ARHGAP31 – Rho GTPase-activating protein 31 in Homo sapiens

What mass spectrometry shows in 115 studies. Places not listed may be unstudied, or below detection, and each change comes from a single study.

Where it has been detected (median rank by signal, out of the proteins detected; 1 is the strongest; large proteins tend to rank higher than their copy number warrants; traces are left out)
MV4-11 cells [#800 of 6000 (2 studies, 620 to 970)]
HMy2.C1R cells [#1400 of 7700 (1 study)]
LM2 cells [#1900 of 7400 (1 study)]
SaOS-2 cells [#2200 of 7000 (1 study)]
cardiac organoids [#2300 of 6600 (1 study)]
SK-MEL-28 cells [#3100 of 11000 (1 study)]
lung [#2800 of 8800 (3 studies, 2100 to 5900)]
dermal microvascular endothelial cells [#2400 of 6500 (1 study)]
NCI-H660 cells [#3000 of 9500 (1 study)]
HFFF2 cells [#2500 of 6700 (1 study)]
HFFF-TERT fibroblasts (Homo sapiens with Human betaherpesvirus 5) [#2600 of 7000 (2 studies, 2300 to 2900)]
iPSC-derived astrocytes [#2600 of 6900 (2 studies, 980 to 4200)]
dermal lymphatic endothelial cells [#2200 of 4600 (1 study)]
placenta [#1600 of 2500 (1 study)]
HFFF2 cells (Homo sapiens with Human betaherpesvirus 5) [#2700 of 6800 (1 study)]
liver sinusoidal endothelial cells [#2900 of 6800 (1 study)]
fibroblasts (Homo sapiens with Murine respirovirus) [#3000 of 7300 (1 study)]
fibroblasts [#3000 of 7300 (1 study)]
umbilical vein endothelial cells [#2700 of 5900 (3 studies, 2600 to 3700)]
monocyte-derived macrophages [#2800 of 5700 (2 studies, 2600 to 3000)]
HFFF-TERT fibroblasts (Homo sapiens with human cytomegalovirus) [#2900 of 5800 (1 study)]
endothelial colony forming cells [#3500 of 8300 (1 study)]
LPS141 cells [#3200 of 6600 (1 study)]
RCC4 cells [#3200 of 6300 (1 study)]
mature monocyte-derived dendritic cells (Homo sapiens with human herpesvirus 2) [#2500 of 3800 (1 study)]
HUVEC [#3700 of 8500 (3 studies, 2900 to 5300)]
Hs 578T cells [#3000 of 5500 (1 study)]
aortic endothelial cells [#3200 of 6100 (2 studies, 2400 to 4000)]
mesenchymal stem cells [#3400 of 6900 (2 studies, 2200 to 4600)]
mature monocyte-derived dendritic cells [#2600 of 3800 (1 study)]
mesangial cells [#3500 of 6800 (1 study)]
cardiac endothelial cells [#3900 of 8400 (1 study)]
kidney endothelial cells [#3900 of 8500 (1 study)]
HUVEC-CS cells [#3300 of 5900 (1 study)]
monocyte-derived mature dendritic cells (Homo sapiens with Human alphaherpesvirus 2) [#2700 of 3900 (1 study)]
iPSC-derived microglia [#3500 of 6700 (2 studies, 2100 to 4800)]
lung endothelial cells [#3900 of 8500 (1 study)]
osteoblasts [#3600 of 7100 (1 study)]
ERα-CALUX cells [#3000 of 4700 (1 study)]
THP-1 macrophages [#3700 of 7100 (1 study)]
brain endothelial cells [#4000 of 8500 (1 study)]
liver endothelial cells [#4000 of 8400 (1 study)]
blood outgrowth endothelial cells [#4000 of 8300 (1 study)]
head and neck squamous cell carcinoma tumor [#4200 of 9200 (1 study)]
brain microvascular endothelial cells [#3200 of 5300 (3 studies, 2400 to 4300)]
THP-1 macrophages (Homo sapiens with Vaccinia virus) [#3900 of 7200 (1 study)]
metastatic pancreatic ductal adenocarcinoma tumor [#3900 of 7000 (1 study)]
GAMG cells [#4100 of 7400 (1 study)]
coronary artery endothelial cells [#3300 of 4800 (1 study)]
WM239A cells [#4000 of 7100 (1 study)]
iPSC-derived endothelial cells [#3900 of 6700 (1 study)]
iPSC-derived macrophages [#4100 of 7200 (2 studies, 3500 to 4800)]
U2OS cells [#4400 of 8000 (4 studies, 3200 to 5400)]
HT-1080 cells [#4600 of 8900 (1 study)]
fibroblasts (Homo sapiens with human cytomegalovirus) [#4200 of 6600 (1 study)]
kidney tubular epithelial cells [#4900 of 9200 (1 study)]
renal proximal tubular epithelial cells [#4500 of 7500 (1 study)]
renal proximal tubular epithelial cells (Homo sapiens with BK polyomavirus) [#4500 of 7500 (1 study)]
bone marrow mesenchymal stromal cells [#4000 of 5800 (1 study)]
induced pluripotent stem cells [#4500 of 7100 (1 study)]
lentoid bodies [#4900 of 8700 (1 study)]
SK-MEL-2 cells [#4700 of 8000 (1 study)]
HT-29 cells [#4400 of 6800 (1 study)]
RKO cells [#4600 of 7100 (4 studies, 3000 to 5000)]
brain [#4300 of 6300 (1 study)]
iPSC-derived astrocytes (Homo sapiens with JC polyomavirus) [#4800 of 7600 (1 study)]
foreskin fibroblasts [#4700 of 7200 (1 study)]
MDA-MB-231 cells [#5100 of 8500 (2 studies, 5000 to 5200)]
bone marrow mesenchymal stem cells [#4700 of 7100 (1 study)]
SK-MEL-147 cells [#5000 of 8000 (1 study)]
SH-SY5Y cells [#5500 of 9400 (4 studies, 4900 to 6500)]
PC-3 cells [#4900 of 7500 (3 studies, 3700 to 5900)]
microglia [#4800 of 7200 (1 study)]
SUM159PT cells [#4900 of 7200 (1 study)]
hTERT RPE-1 cells [#5000 of 7100 (1 study)]
1BR3-hTERT cells [#5100 of 7400 (1 study)]
breast [#5100 of 7300 (1 study)]
MM.1S cells [#5500 of 8300 (1 study)]
NCI-H1975 cells [#5500 of 7900 (1 study)]
1321N1 cells [#6500 of 11000 (1 study)]
MDA-MB-468 cells [#6700 of 11000 (1 study)]
Huh7 cells [#7500 of 11000 (1 study)]

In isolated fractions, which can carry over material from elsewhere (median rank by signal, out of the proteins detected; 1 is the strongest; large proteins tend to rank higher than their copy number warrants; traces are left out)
iPSC-derived cardiac fibroblast matrix, decellularized extracellular matrix [#1000 of 5700 (1 study)]
fibroblasts, cytosol (Homo sapiens with Murine respirovirus) [#1600 of 5900 (1 study)]
fibroblasts, cytosol [#1600 of 6100 (1 study)]

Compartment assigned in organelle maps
nucleus (UniProt gives cell projection and lamellipodium) [NCI-H2009 cells]
cytosol (UniProt gives cell projection and lamellipodium) [SGBS preadipocytes]

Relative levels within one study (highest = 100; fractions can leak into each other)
bone cancer cell lines 100, autonomic ganglia cancer cell lines 99, central nervous system cancer cell lines 87, skin cancer cell lines 67, down to prostate cancer cell lines 12
HCC1937 cells 100, HCC1187 cells 94, HCC1569 cells 84, BT-549 cells 59, down to MCF7 cells 32
SUM149PT cells 100, MDA-MB-157 cells 95, HCC1143 cells 86, HCC38 cells 52, down to CAL-51 cells 35
liver sinusoidal endothelial cells 100, Kupffer cells 15, hepatic stellate cells 6
COG-LL-356h cells 100, CCRF-SB cells 93, TALL-104 cells 74, CCRF-HSB-2 cells 45, down to MOLT-4 cells 11
HUVEC 100, iPSC-derived endothelial cells 41
LPS141 cells 100, SK-MEL-2 cells 74, SK-MEL-147 cells 59, NCI-H1975 cells 44

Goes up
human A673 Ewing sarcoma cells with doxycycline-inducible EWSR1-FLI1 shRNA; doxycycline-induced EWSR1-FLI1 knockdown vs untreated: 2.5x (n=3)
primary B cells isolated from human peripheral blood and cultured; EBV infection (14 days) vs uninfected: 1.9x (n=3)
primary B cells isolated from human peripheral blood and cultured; EBV infection (28 days) vs uninfected: 2.1x (n=3)
human CHLA-10 Ewing sarcoma cells with doxycycline-inducible EWSR1-FLI1 shRNA; doxycycline-induced EWSR1-FLI1 knockdown vs untreated: 2.5x (n=3)
embryoid bodies differentiated from human HS980 embryonic stem cells vs human HS980 embryonic stem cells; embryoid body differentiation vs undifferentiated stem cells: 1.7x (n=3)
human EW-1 Ewing sarcoma cells with doxycycline-inducible EWSR1-FLI1 shRNA; doxycycline-induced EWSR1-FLI1 knockdown vs untreated: 1.8x (n=3)
human EW-3 Ewing sarcoma cells with doxycycline-inducible EWSR1-ERG shRNA; doxycycline-induced EWSR1-ERG knockdown vs untreated: 2.8x (n=3)
human EW-7 Ewing sarcoma cells with doxycycline-inducible EWSR1-FLI1 shRNA; doxycycline-induced EWSR1-FLI1 knockdown vs untreated: 2.2x (n=3)
human iPSC-derived cardiomyocytes; day 60 vs day 5 of maturation, wild type: quantified only in WT day 60 flat (n=3)
human iPSC-derived cardiomyocytes; day 60 vs day 5 of maturation, cTnC D65A mutant: quantified only in D65A day 60 flat (n=3)
human Ff-I01 iPSCs differentiated into hepatocyte-like cells in 2D culture; day 9 of differentiation vs day 0 iPSCs: 1.9x (n=3)
human Ff-I01 iPSCs differentiated into hepatocyte-like cells in 2D culture; day 11 of differentiation vs day 0 iPSCs: 1.9x (n=3)
human Ff-I01 iPSCs differentiated into hepatocyte-like cells in 2D culture; day 13 of differentiation vs day 0 iPSCs: 3.1x (n=3)
human Ff-I01 iPSCs differentiated into hepatocyte-like cells in 2D culture; day 17 of differentiation vs day 0 iPSCs: 10x (n=2)
human Ff-I01 iPSCs differentiated into hepatocyte-like cells in 2D culture; day 21 of differentiation vs day 0 iPSCs: 7.8x (n=3)
human LX-2 hepatic stellate cell line lysates; TGF-β1 vs untreated: 1.6x (n=6)
human MDA-MB-231 breast cancer cells; palbociclib (7 days) vs DMSO, in serum-containing medium: 1.4x (n=2)
human MHH-ES-1 Ewing sarcoma cells with doxycycline-inducible EWSR1-FLI1 shRNA; doxycycline-induced EWSR1-FLI1 knockdown vs untreated: 5.8x (n=3)
human POE Ewing sarcoma cells with doxycycline-inducible EWSR1-FLI1 shRNA; doxycycline-induced EWSR1-FLI1 knockdown vs untreated: 2x (n=3)
human RD-ES Ewing sarcoma cells with doxycycline-inducible EWSR1-FLI1 shRNA; doxycycline-induced EWSR1-FLI1 knockdown vs untreated: 1.9x (n=3)
human ReNcell neural stem cells differentiated into neurons; day 18 vs day 0 of neuronal induction, 2D culture: 1.5x (n=2)
human RH-1 Ewing sarcoma cells with doxycycline-inducible EWSR1-FLI1 shRNA; doxycycline-induced EWSR1-FLI1 knockdown vs untreated: 1.7x (n=3)
in vitro differentiated human SGBS adipocytes; rosiglitazone vs DMSO (4 days): 1.7x (n=4)
human SK-ES-1 Ewing sarcoma cells with doxycycline-inducible EWSR1-FLI1 shRNA; doxycycline-induced EWSR1-FLI1 knockdown vs untreated: 2x (n=3)
human TC-32 Ewing sarcoma cells with doxycycline-inducible EWSR1-FLI1 shRNA; doxycycline-induced EWSR1-FLI1 knockdown vs untreated: 1.7x (n=3)
human umbilical vein endothelial cells (HUVEC) cultured under flow or static conditions; laminar shear stress vs static: 1.7x (n=4)
tissue-engineered human veins; reconditioning with whole blood vs decellularized: 1.5x (n=15)

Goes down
primary B cells isolated from human peripheral blood and cultured; EBV infection (2 days) vs uninfected: 1.5x (n=3)
NP-40-insoluble fraction of human IMR90 lung fibroblasts; replicative senescent vs proliferative: 1.7x (n=4)
proliferative early-passage human IMR90 lung fibroblasts; DMAG-17 (3 days) vs untreated: 1.7x (n=3)
H9 human embryonic stem cells differentiating into induced neurons by NGN2 induction; day 6 vs day 0 of neuronal differentiation: 1.3x (n=2)
H9 human embryonic stem cells differentiating into induced neurons by NGN2 induction; day 10 vs day 0 of neuronal differentiation: 1.3x (n=2)
human induced pluripotent stem cells 201B7 vs human dermal fibroblasts HDF1388 in culture; iPSC 201B7 vs parental dermal fibroblasts: 2.4x (n=3)
immortalized human KM155C25 skeletal muscle satellite cells; differentiation day 3 (72 h) vs proliferating myoblasts (day -1): 1.4x (n=3)
immortalized human KM155C25 skeletal muscle satellite cells; differentiation day 4 (96 h) vs proliferating myoblasts (day -1): 1.5x (n=3)
lung tissue of non-small cell lung cancer patients; lung tumor vs normal tumor-adjacent tissue: 2.2x (n=25)
human MDA-MB-231 breast cancer cells; WEHI-092 (6 h) vs DMSO: 1.7x (n=5)
human NB1 neuroblastoma cells; ALKAL2 with lorlatinib vs ALKAL2 alone, 24 h: 1.6x (n=2)
human PANC-1 pancreatic cancer cells; RMC-7977 (24 h) vs DMSO: 1.9x (n=3)
human PANC-1 pancreatic cancer cells; RMC-7977 (168 h) vs DMSO: 1.7x (n=3)
human PaTu-8988T pancreatic cancer cells; 5 uM brequinar (24 h) vs DMSO: 1.4x (n=3)
human PC3 cells; compound T (48 h) vs DMSO: 1.6x (n=3)
human ReNcell neural stem cells differentiated into neurons; day 3 vs day 0 of neuronal induction, 3D culture: 1.5x (n=2)
human ReNcell neural stem cells differentiated into neurons; day 18 vs day 0 of neuronal induction, 3D culture: 1.4x (n=2)
in vitro differentiated human SGBS adipocytes; 10 µM TBBPA vs DMSO (8 days): 1.7x (n=4)
human SUM159 breast cancer cells; MZ1-resistant vs parental: quantified only in parental (n=4)
PMA-differentiated human THP-1 macrophages; MVA infection (12 h) vs mock-infected (12 h): 1.3x (n=2)
PMA-differentiated human THP-1 macrophages; MVA infection with cytosine arabinoside (12 h) vs mock-infected (12 h): 1.3x (n=2)
human UM-Chor1 chordoma cells expressing Cas9; TBXT-inhibiting DARPin D4 vs control DARPin E3_5, both with IGFBP3 knockout: 1.7x (n=3)

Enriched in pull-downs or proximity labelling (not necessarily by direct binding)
PhastID proximity-labeling streptavidin pull-downs from human A549 cells; wild-type KRAS PhastID pull-down vs no-bait control: 39x (n=3)
PhastID proximity-labeling streptavidin pull-downs from human A549 cells; KRAS G12C PhastID pull-down vs no-bait control: 35x (n=3)
PhastID proximity-labeling streptavidin pull-downs from human A549 cells; KRAS G12D PhastID pull-down vs no-bait control: 20x (n=3)
PhastID proximity-labeling streptavidin pull-downs from human A549 cells; KRAS G12V PhastID pull-down vs no-bait control: 2.7x (n=3)
streptavidin pull-downs of biotinylated proteins from human U87-MG cells expressing doxycycline-induced MX2 constructs with TurboID; MX2-TurboID fusion vs TurboID released from MX2 (T2A control), both infected with HSV-1: 2.5x (n=4)

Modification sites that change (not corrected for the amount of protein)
S1036 phosphorylation (Q2M1Z3): human RPE1 epithelial cells; DYRK1B-SFB overexpression (doxycycline, 36 h) vs DYRK1B control line: 1.6x higher (n=2)
S1054 phosphorylation (Q2M1Z3): human cardiac myocytes (HCM) in culture; 10% serum (10 min) vs untreated: 9x higher (n=4)
S1080 phosphorylation (Q2M1Z3): human cardiac myocytes (HCM) in culture; 10% serum (10 min) vs untreated: 2.1x higher (n=4)
S1178 phosphorylation (Q2M1Z3): human cardiac myocytes (HCM) in culture; 10% serum (10 min) vs untreated: 3.3x higher (n=4)
S1178 phosphorylation (Q2M1Z3): human DLD-1 cells; 10% serum (10 min) vs untreated: 48x lower (n=4)
S1178 phosphorylation (Q2M1Z3): human hepatocellular carcinoma cells, phosphopeptide-enriched; glucagon vs vehicle: 3.9x higher (n=4)
S1178 phosphorylation (Q2M1Z3): human RPE1 epithelial cells; DYRK1B-SFB overexpression (doxycycline, 36 h) vs DYRK1B control line: 1.6x higher (n=2)
S1178 phosphorylation (Q2M1Z3): human RPE-1 retinal pigment epithelial cells; DYRK1A(WT)-SFB overexpression vs parental: 1.3x higher (n=4)
S1178 phosphorylation (Q2M1Z3): human RPE-1 retinal pigment epithelial cells; kinase-dead DYRK1A(K188R)-SFB vs wild-type DYRK1A-SFB overexpression: 1.4x lower (n=4)
S1178 phosphorylation (Q2M1Z3): differentiated human SGBS adipocytes at day 12; 2 µM rosiglitazone vs solvent control: 1.6x higher (n=4)
S1251 phosphorylation (Q2M1Z3): human U251 glioblastoma cells; 10 µM ALGERNON (72 h) vs untreated: 1.7x higher (n=4)
S335 phosphorylation (Q2M1Z3): human coronary artery endothelial cells in culture; VEGFA (5 min) vs untreated: 4.1x higher (n=4)
S346 phosphorylation (Q2M1Z3): human ACHN kidney cancer cells with RICTOR shRNA vs human ACHN kidney cancer cells with scrambled shRNA; RICTOR shRNA vs scrambled shRNA, both not irradiated: 2.6x lower (n=4)
S346 phosphorylation (Q2M1Z3): human cardiac myocytes (HCM) in culture; 10% serum (10 min) vs untreated: 1.7x lower (n=4)
S387 phosphorylation (Q2M1Z3): human cardiac myocytes (HCM) in culture; 10% serum (10 min) vs untreated: 2.2x lower (n=4)
S387 phosphorylation (Q2M1Z3): human DLD-1 cells; 10% serum (10 min) vs untreated: 22x lower (n=4)
S387 phosphorylation (Q2M1Z3): human ML-1 cells; 10% serum (10 min) vs untreated: 2.2x lower (n=4)
S387 and/or S388 phosphorylation (Q2M1Z3): differentiated human SGBS adipocytes at day 12; 2 µM rosiglitazone vs solvent control: 3x higher (n=4)
S387 and/or S388 phosphorylation (Q2M1Z3): differentiated human SGBS adipocytes at day 12 vs human SGBS preadipocytes; differentiated adipocytes (solvent) vs preadipocytes: 7.3x lower (n=4)
S462 phosphorylation (Q2M1Z3): human cardiac myocytes (HCM) in culture; 10% serum (10 min) vs untreated: 4.6x higher (n=4)
S476 phosphorylation (Q2M1Z3): human HaCaT cells; 10% serum (10 min) vs untreated: 4.9x lower (n=4)
S476 phosphorylation (Q2M1Z3): human ML-1 cells; 10% serum (10 min) vs untreated: 2.6x lower (n=4)
S595 phosphorylation (Q2M1Z3): left ventricle myocardium of adult humans; advanced heart failure vs non-failing control: 1.7x lower (n=8)
S863 phosphorylation (Q2M1Z3): human coronary artery endothelial cells in culture; VEGFA (5 min) vs untreated: 1.6x higher (n=4)
T966 phosphorylation (Q2M1Z3): human cardiac myocytes (HCM) in culture; 10% serum (10 min) vs untreated: 3.1x lower (n=4)